Tb927.10.5040 chaperone protein DnaJ, putative in Trypanosoma brucei [Tb927.10.5040:mRNA-p1]

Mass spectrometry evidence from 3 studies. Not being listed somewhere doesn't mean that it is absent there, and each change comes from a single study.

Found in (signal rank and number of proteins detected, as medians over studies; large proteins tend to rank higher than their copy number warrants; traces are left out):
  bloodstream form  #1400 of 3900 (1 study)
  cultured cells  #2300 of 3700 (1 study)

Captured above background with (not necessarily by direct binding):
  PABP1-TurboID pull-down vs untagged wild-type control — streptavidin pull-downs of biotinylated proteins from Trypanosoma brucei bloodstream-form cells — quantified only in PABP1 bait (n=3)